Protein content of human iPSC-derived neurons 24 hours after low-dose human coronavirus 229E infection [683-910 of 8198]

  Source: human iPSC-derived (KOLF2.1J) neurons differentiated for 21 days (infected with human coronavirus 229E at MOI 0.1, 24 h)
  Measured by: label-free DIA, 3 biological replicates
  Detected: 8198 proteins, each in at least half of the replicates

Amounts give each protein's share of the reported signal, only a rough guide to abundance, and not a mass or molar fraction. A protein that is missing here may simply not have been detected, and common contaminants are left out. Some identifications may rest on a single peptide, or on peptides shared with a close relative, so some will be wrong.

683. 26S proteasome non-ATPase regulatory subunit 13 (PSMD13) [Q9UNM6] | 0.02%
684. Caspase-3 (CASP3) [P42574] | 0.02%
685. Diphosphoinositol polyphosphate phosphohydrolase 1 (NUDT3) [O95989] | 0.02%
686. Sigma intracellular receptor 2 (TMEM97) [Q5BJF2] | 0.02%
687. Sorting nexin-12 (SNX12) [Q9UMY4] | 0.02%
688. Dual specificity mitogen-activated protein kinase kinase 6 (MAP2K6) [P52564] | 0.02%
689. Mitochondrial glutamate carrier 1 (SLC25A22) [Q9H936] | 0.02%
690. Endoplasmic reticulum resident protein 29 (ERP29) [P30040] | 0.02%
691. ATP-dependent RNA helicase DDX3X (DDX3X/DDX3Y) [O00571] | 0.02%
692. V-type proton ATPase subunit G 1 (ATP6V1G1) [O75348] | 0.02%
693. Eukaryotic initiation factor 4A-III (EIF4A3) [P38919] | 0.02%
694. Squalene synthase (FDFT1) [P37268] | 0.02%
695. Beta-centractin (ACTR1B) [P42025] | 0.02%
696. 1-phosphatidylinositol 4,5-bisphosphate phosphodiesterase gamma-1 (PLCG1) [P19174] | 0.02%
697. Protein arginine N-methyltransferase 5 (PRMT5) [O14744] | 0.02%
698. Guanine nucleotide-binding protein G(i) subunit alpha-3 (GNAI3) [P08754] | 0.02%
699. 28 kDa heat- and acid-stable phosphoprotein (PDAP1) [Q13442] | 0.02%
700. Threonine--tRNA ligase 2, cytoplasmic (TARS3/TARS1) [A2RTX5] | 0.02%
701. Hepatoma-derived growth factor (HDGF) [P51858] | 0.02%
702. Calcium-dependent secretion activator 1 (CADPS) [Q9ULU8] | 0.019%
703. Large ribosomal subunit protein eL34 (RPL34) [P49207] | 0.019%
704. Septin-9 (SEPTIN9) [Q9UHD8] | 0.019%
705. Glucose-6-phosphate 1-dehydrogenase (G6PD) [P11413] | 0.019%
706. Phospholipid phosphatase-related protein type 1 (PLPPR1) [Q8TBJ4] | 0.019%
707. 1,5-anhydro-D-fructose reductase (AKR1E2) [Q96JD6] | 0.019%
708. Peripheral plasma membrane protein CASK (CASK) [O14936] | 0.019%
709. Adapter SH3BGRL (SH3BGRL) [O75368] | 0.019%
710. 26S proteasome non-ATPase regulatory subunit 3 (PSMD3) [O43242] | 0.019%
711. Ran-specific GTPase-activating protein (RANBP1) [P43487] | 0.019%
712. RNA-binding protein Nova-1 (NOVA1) [P51513] | 0.019%
713. Synapsin-1 (SYN1) [P17600] | 0.019%
714. D-aminoacyl-tRNA deacylase 1 (DTD1) [Q8TEA8] | 0.019%
715. Trifunctional enzyme subunit alpha, mitochondrial (HADHA) [P40939] | 0.019%
716. Small nuclear ribonucleoprotein-associated proteins B and B' (SNRPB) [P14678] | 0.019%
717. Serine-threonine kinase receptor-associated protein (STRAP) [Q9Y3F4] | 0.019%
718. Tomoregulin-1 (TMEFF1) [Q8IYR6] | 0.019%
719. Hepatoma-derived growth factor-related protein 3 (HDGFL3) [Q9Y3E1] | 0.019%
720. Coronin-2B (CORO2B) [Q9UQ03] | 0.019%
721. Eukaryotic translation initiation factor 4H (EIF4H) [Q15056] | 0.019%
722. Peptidyl-prolyl cis-trans isomerase NIMA-interacting 1 (PIN1) [Q13526] | 0.019%
723. Spermidine synthase (SRM) [P19623] | 0.019%
724. EH domain-containing protein 3 (EHD3/EHD1) [Q9NZN3] | 0.019%
725. Biliverdin reductase A (BLVRA) [P53004] | 0.019%
726. Cleavage and polyadenylation specificity factor subunit 5 (NUDT21) [O43809] | 0.019%
727. Elongation factor 1-beta (EEF1B2) [P24534] | 0.019%
728. Insulin-like growth factor 2 mRNA-binding protein 3 (IGF2BP3) [O00425] | 0.019%
729. Glycogen synthase kinase-3 alpha (GSK3A/GSK3B) [P49840] | 0.019%
730. Large ribosomal subunit protein uL18 (RPL5) [P46777] | 0.019%
731. Dihydrolipoyl dehydrogenase, mitochondrial (DLD) [P09622] | 0.019%
732. Histidine--tRNA ligase, cytoplasmic (HARS1/HARS2) [P12081] | 0.019%
733. Adaptin ear-binding coat-associated protein 1 (NECAP1) [Q8NC96] | 0.019%
734. Ubiquitin-conjugating enzyme E2 D3 (UBE2D3/UBE2D2) [P61077] | 0.019%
735. Dihydropteridine reductase (QDPR) [P09417] | 0.019%
736. Sideroflexin-1 (SFXN1) [Q9H9B4] | 0.018%
737. Signal recognition particle 9 kDa protein (SRP9) [P49458] | 0.018%
738. 2-oxoglutarate dehydrogenase complex component E1 (OGDH) [Q02218] | 0.018%
739. Cystatin-B (CSTB) [P04080] | 0.018%
740. Dynactin subunit 1 (DCTN1) [Q14203] | 0.018%
741. Cytochrome b-c1 complex subunit 2, mitochondrial (UQCRC2) [P22695] | 0.018%
742. Thioredoxin reductase 1, cytoplasmic (TXNRD1) [Q16881] | 0.018%
743. N-acylneuraminate cytidylyltransferase (CMAS) [Q8NFW8] | 0.018%
744. NADH-ubiquinone oxidoreductase 75 kDa subunit, mitochondrial (NDUFS1) [P28331] | 0.018%
745. MICOS complex subunit MIC60 (IMMT) [Q16891] | 0.018%
746. Eukaryotic translation initiation factor 4 gamma 2 (EIF4G2) [P78344] | 0.018%
747. Small ribosomal subunit protein eS12 (RPS12) [P25398] | 0.018%
748. Haloacid dehalogenase-like hydrolase domain-containing protein 2 (HDHD2) [Q9H0R4] | 0.018%
749. Delta(3,5)-Delta(2,4)-dienoyl-CoA isomerase, mitochondrial (ECH1) [Q13011] | 0.018%
750. Serine/threonine-protein phosphatase 2A 56 kDa regulatory subunit delta isoform (PPP2R5D) [Q14738] | 0.018%
751. ELAV-like protein 3 (ELAVL3) [Q14576] | 0.018%
752. Xaa-Pro dipeptidase (PEPD) [P12955] | 0.018%
753. Xaa-Pro aminopeptidase 1 (XPNPEP1) [Q9NQW7] | 0.018%
754. Acidic leucine-rich nuclear phosphoprotein 32 family member A (ANP32A/ANP32CP) [P39687] | 0.018%
755. Synaptobrevin homolog YKT6 (YKT6) [O15498] | 0.018%
756. Transmembrane emp24 domain-containing protein 2 (TMED2) [Q15363] | 0.018%
757. Dolichyl-diphosphooligosaccharide--protein glycosyltransferase subunit 2 (RPN2) [P04844] | 0.018%
758. Exportin-1 (XPO1) [O14980] | 0.018%
759. Protein phosphatase 3 catalytic subunit alpha (PPP3CA) [Q08209] | 0.018%
760. Vacuolar protein sorting-associated protein 26B (VPS26B) [Q4G0F5] | 0.018%
761. Myosin regulatory light chain 12A (MYL12A/MYL12B/MYL9) [P19105] | 0.018%
762. Polypyrimidine tract-binding protein 2 (PTBP2) [Q9UKA9] | 0.018%
763. Myosin-9 (MYH9) [P35579] | 0.017%
764. Protein NDRG4 (NDRG4) [Q9ULP0] | 0.017%
765. Vesicular integral-membrane protein VIP36 (LMAN2) [Q12907] | 0.017%
766. DNA topoisomerase 2-beta (TOP2B) [Q02880] | 0.017%
767. 26S proteasome non-ATPase regulatory subunit 6 (PSMD6) [Q15008] | 0.017%
768. NAD-dependent malic enzyme, mitochondrial (ME2) [P23368] | 0.017%
769. Interferon-inducible double-stranded RNA-dependent protein kinase activator A (PRKRA) [O75569] | 0.017%
770. Trifunctional purine biosynthetic protein adenosine-3 (GART) [P22102] | 0.017%
771. Proliferation-associated protein 2G4 (PA2G4) [Q9UQ80] | 0.017%
772. Integrin beta-1 (ITGB1) [P05556] | 0.017%
773. Eukaryotic peptide chain release factor subunit 1 (ETF1) [P62495] | 0.017%
774. Nck-associated protein 1 (NCKAP1) [Q9Y2A7] | 0.017%
775. Rap1 GTPase-GDP dissociation stimulator 1 (RAP1GDS1) [P52306] | 0.017%
776. Guanine nucleotide-binding protein G(I)/G(S)/G(O) subunit gamma-2 (GNG2) [P59768] | 0.017%
777. Catenin delta-1 (CTNND1) [O60716] | 0.017%
778. Small ribosomal subunit protein eS21 (RPS21) [P63220] | 0.017%
779. Putative RNA-binding protein Luc7-like 2 (LUC7L2) [Q9Y383] | 0.017%
780. Coronin-7 (CORO7) [P57737] | 0.017%
781. LanC-like protein 2 (LANCL2) [Q9NS86] | 0.017%
782. RNA-binding protein 4B (RBM4B/RBM4) [Q9BQ04] | 0.017%
783. Tropomyosin alpha-4 chain (TPM4) [P67936] | 0.017%
784. Malignant T-cell-amplified sequence 1 (MCTS1) [Q9ULC4] | 0.017%
785. Caspase-6 (CASP6) [P55212] | 0.017%
786. Scaffold attachment factor B1 (SAFB) [Q15424] | 0.017%
787. Dynamin-like GTPase OPA1, mitochondrial (OPA1) [O60313] | 0.017%
788. Nucleolar protein 58 (NOP58) [Q9Y2X3] | 0.017%
789. U6 snRNA-associated Sm-like protein LSm4 (LSM4) [Q9Y4Z0] | 0.017%
790. Casein kinase II subunit alpha 3 (CSNK2A3/CSNK2A1) [Q8NEV1] | 0.017%
791. Cell cycle control protein 50A (TMEM30A) [Q9NV96] | 0.017%
792. Neural cell adhesion molecule 2 (NCAM2) [O15394] | 0.017%
793. Acidic leucine-rich nuclear phosphoprotein 32 family member B (ANP32B) [Q92688] | 0.017%
794. Large ribosomal subunit protein eL19 (RPL19) [P84098] | 0.017%
795. WD repeat-containing protein 47 (WDR47) [O94967] | 0.017%
796. Inosine-5'-monophosphate dehydrogenase 2 (IMPDH2) [P12268] | 0.017%
797. Prenylcysteine oxidase 1 (PCYOX1) [Q9UHG3] | 0.017%
798. Neuronal growth regulator 1 (NEGR1) [Q7Z3B1] | 0.017%
799. Brefeldin A-inhibited guanine nucleotide-exchange protein 1 (ARFGEF1) [Q9Y6D6] | 0.017%
800. Lysine--tRNA ligase (KARS1) [Q15046] | 0.017%
801. Density-regulated protein (DENR) [O43583] | 0.016%
802. Polyadenylate-binding protein 4 (PABPC4) [Q13310] | 0.016%
803. Eukaryotic translation initiation factor 3 subunit C-like protein (EIF3CL/EIF3C) [B5ME19] | 0.016%
804. eIF5-mimic protein 1 (BZW2) [Q9Y6E2] | 0.016%
805. Retinol dehydrogenase 11 (RDH11) [Q8TC12] | 0.016%
806. Heterogeneous nuclear ribonucleoprotein H2 (HNRNPH2) [P55795] | 0.016%
807. Stomatin-like protein 2, mitochondrial (STOML2) [Q9UJZ1] | 0.016%
808. Prosaposin (PSAP) [P07602] | 0.016%
809. Coatomer subunit delta (ARCN1) [P48444] | 0.016%
810. Lysosomal alpha-glucosidase (GAA) [P10253] | 0.016%
811. Ras-related protein Rab-8A (RAB8A/RAB8B) [P61006] | 0.016%
812. SH3 domain-binding glutamic acid-rich-like protein 3 (SH3BGRL3) [Q9H299] | 0.016%
813. Basal cell adhesion molecule (BCAM) [P50895] | 0.016%
814. Very-long-chain 3-oxoacyl-CoA reductase (HSD17B12) [Q53GQ0] | 0.016%
815. UTP--glucose-1-phosphate uridylyltransferase (UGP2) [Q16851] | 0.016%
816. NADH dehydrogenase [ubiquinone] iron-sulfur protein 7, mitochondrial (NDUFS7) [O75251] | 0.016%
817. ATP-dependent RNA helicase DHX15 (DHX15) [O43143] | 0.016%
818. Cytoskeleton-associated protein 5 (CKAP5) [Q14008] | 0.016%
819. U2 small nuclear ribonucleoprotein A' (SNRPA1) [P09661] | 0.016%
820. Nucleosome assembly protein 1-like 4 (NAP1L4) [Q99733] | 0.016%
821. Cytoplasmic dynein 1 light intermediate chain 2 (DYNC1LI2) [O43237] | 0.016%
822. Rho-related GTP-binding protein RhoB (RHOB) [P62745] | 0.016%
823. Catalase (CAT) [P04040] | 0.016%
824. Cyclin-dependent kinase 5 (CDK5) [Q00535] | 0.016%
825. Importin subunit alpha-4 (KPNA3) [O00505] | 0.016%
826. Eukaryotic translation initiation factor 3 subunit A (EIF3A) [Q14152] | 0.016%
827. Insulin-like growth factor 2 mRNA-binding protein 2 (IGF2BP2) [Q9Y6M1] | 0.016%
828. ATP synthase F(0) complex subunit a (MT-ATP6) [P00846] | 0.016%
829. Acyl-protein thioesterase 2 (LYPLA2) [O95372] | 0.016%
830. Mannose-P-dolichol utilization defect 1 protein (MPDU1) [O75352] | 0.016%
831. Protein kish-A (TMEM167A) [Q8TBQ9] | 0.016%
832. Eukaryotic translation initiation factor 4E (EIF4E) [P06730] | 0.016%
833. Dipeptidyl peptidase 3 (DPP3) [Q9NY33] | 0.016%
834. ATP-dependent 6-phosphofructokinase, liver type (PFKL) [P17858] | 0.016%
835. CB1 cannabinoid receptor-interacting protein 1 (CNRIP1) [Q96F85] | 0.016%
836. Long-chain-fatty-acid--CoA ligase 4 (ACSL4) [O60488] | 0.016%
837. Adipose-secreted signaling protein (ADISSP) [Q9GZN8] | 0.016%
838. Protein O-GlcNAcase (OGA) [O60502] | 0.016%
839. Serine/threonine-protein phosphatase 2A 55 kDa regulatory subunit B alpha isoform (PPP2R2A) [P63151] | 0.016%
840. DNA damage-binding protein 1 (DDB1) [Q16531] | 0.016%
841. V-type proton ATPase subunit S1 (ATP6AP1) [Q15904] | 0.016%
842. RNA-binding protein RO60 (RO60) [P10155] | 0.016%
843. 1-acyl-sn-glycerol-3-phosphate acyltransferase alpha (AGPAT1) [Q99943] | 0.016%
844. Electron transfer flavoprotein subunit beta (ETFB) [P38117] | 0.016%
845. Peptidyl-prolyl cis-trans isomerase-like 1 (PPIL1) [Q9Y3C6] | 0.016%
846. Receptor expression-enhancing protein 5 (REEP5) [Q00765] | 0.016%
847. Adenine phosphoribosyltransferase (APRT) [P07741] | 0.016%
848. 3-beta-hydroxysteroid-Delta(8),Delta(7)-isomerase (EBP) [Q15125] | 0.016%
849. Vinculin (VCL) [P18206] | 0.016%
850. Splicing factor U2AF 35 kDa subunit (U2AF1) [Q01081] | 0.016%
851. CDP-diacylglycerol--inositol 3-phosphatidyltransferase (CDIPT) [O14735] | 0.016%
852. Small nuclear ribonucleoprotein Sm D1 (SNRPD1) [P62314] | 0.015%
853. Fructose-bisphosphate aldolase C (ALDOC) [P09972] | 0.015%
854. 26S proteasome non-ATPase regulatory subunit 7 (PSMD7) [P51665] | 0.015%
855. cAMP-dependent protein kinase catalytic subunit gamma (PRKACG) [P22612] | 0.015%
856. Cell cycle and apoptosis regulator protein 2 (CCAR2) [Q8N163] | 0.015%
857. Centrosomal protein of 170 kDa (CEP170) [Q5SW79] | 0.015%
858. Coatomer subunit beta (COPB1) [P53618] | 0.015%
859. Y-box-binding protein 1 (YBX1/YBX3/YBX2) [P67809] | 0.015%
860. Synaptojanin-1 (SYNJ1) [O43426] | 0.015%
861. Sorting and assembly machinery component 50 homolog (SAMM50) [Q9Y512] | 0.015%
862. RNA 2'-O-methyltransferase FBLL1 (FBLL1) [A6NHQ2] | 0.015%
863. RNA-binding protein EWS (EWSR1) [Q01844] | 0.015%
864. Calcium-binding protein 39-like (CAB39L/CAB39) [Q9H9S4] | 0.015%
865. Oxysterol-binding protein-related protein 8 (OSBPL8) [Q9BZF1] | 0.015%
866. DnaJ homolog subfamily A member 2 (DNAJA2) [O60884] | 0.015%
867. Dynein light chain roadblock-type 1 (DYNLRB1) [Q9NP97] | 0.015%
868. Misshapen-like kinase 1 (MINK1/MAP4K4/TNIK) [Q8N4C8] | 0.015%
869. Limbic system-associated membrane protein (LSAMP) [Q13449] | 0.015%
870. AP-1 complex subunit mu-1 (AP1M1) [Q9BXS5] | 0.015%
871. Tyrosine-protein phosphatase non-receptor type 1 (PTPN1) [P18031] | 0.015%
872. D-dopachrome decarboxylase-like protein (DDTL/DDT) [A6NHG4] | 0.015%
873. Dual specificity mitogen-activated protein kinase kinase 2 (MAP2K2/MAP2K1) [P36507] | 0.015%
874. Coatomer subunit beta' (COPB2) [P35606] | 0.015%
875. Chromobox protein homolog 5 (CBX5) [P45973] | 0.015%
876. E3 ubiquitin-protein ligase NEDD4-like (NEDD4L) [Q96PU5] | 0.015%
877. Glutathione S-transferase LANCL1 (LANCL1) [O43813] | 0.015%
878. Alpha-soluble NSF attachment protein (NAPA) [P54920] | 0.015%
879. Copine-3 (CPNE3) [O75131] | 0.015%
880. Guanine nucleotide-binding protein subunit alpha-13 (GNA13) [Q14344] | 0.015%
881. cGMP-dependent protein kinase 1 (PRKG1) [Q13976] | 0.015%
882. Endoplasmic reticulum resident protein 44 (ERP44) [Q9BS26] | 0.015%
883. Spermine synthase (SMS) [P52788] | 0.015%
884. Vacuolar protein sorting-associated protein 29 (VPS29) [Q9UBQ0] | 0.015%
885. Leucine carboxyl methyltransferase 1 (LCMT1) [Q9UIC8] | 0.015%
886. Glutathione reductase, mitochondrial (GSR) [P00390] | 0.015%
887. Huntingtin-interacting protein 1 (HIP1) [O00291] | 0.015%
888. Small ribosomal subunit protein uS14 (RPS29) [P62273] | 0.015%
889. Ubiquitin domain-containing protein UBFD1 (UBFD1) [O14562] | 0.015%
890. Solute carrier family 2, facilitated glucose transporter member 3 (SLC2A3/SLC2A14) [P11169] | 0.015%
891. Cytochrome b-c1 complex subunit 9 (UQCR10) [Q9UDW1] | 0.014%
892. Neurofascin (NFASC) [O94856] | 0.014%
893. Prefoldin subunit 3 (VBP1) [P61758] | 0.014%
894. Basigin (BSG) [P35613] | 0.014%
895. Signal peptidase complex subunit 2 (SPCS2) [Q15005] | 0.014%
896. Vacuolar protein sorting-associated protein VTA1 homolog (VTA1) [Q9NP79] | 0.014%
897. Unconventional myosin-XVIIIa (MYO18A) [Q92614] | 0.014%
898. Superoxide dismutase [Mn], mitochondrial (SOD2) [P04179] | 0.014%
899. Elongin-C (ELOC) [Q15369] | 0.014%
900. Eukaryotic translation initiation factor 5 (EIF5) [P55010] | 0.014%
901. Glutamine amidotransferase-like class 1 domain-containing protein 3, mitochondrial (GATD3) [P0DPI2] | 0.014%
902. Acid ceramidase (ASAH1) [Q13510] | 0.014%
903. Solute carrier family 2, facilitated glucose transporter member 1 (SLC2A1) [P11166] | 0.014%
904. Dual specificity mitogen-activated protein kinase kinase 4 (MAP2K4) [P45985] | 0.014%
905. Cytochrome c oxidase subunit NDUFA4 (NDUFA4) [O00483] | 0.014%
906. OCIA domain-containing protein 2 (OCIAD2) [Q56VL3] | 0.014%
907. Phosphatidylinositol 5-phosphate 4-kinase type-2 beta (PIP4K2B) [P78356] | 0.014%
908. Poly(rC)-binding protein 3 (PCBP3) [P57721] | 0.014%
909. Poly [ADP-ribose] polymerase 1 (PARP1) [P09874] | 0.014%
910. Unconventional myosin-Ib (MYO1B) [O43795] | 0.014%